# TG 16:0_20:1_22:6

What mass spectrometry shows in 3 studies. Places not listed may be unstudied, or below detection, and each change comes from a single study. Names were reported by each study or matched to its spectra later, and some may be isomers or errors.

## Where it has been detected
Hep3B cells (Homo sapiens) [1 study]
juvenile whole animal (Metacarcinus magister) [1 study]
adrenal gland (Mus musculus) [1 study]
eye (Mus musculus) [1 study]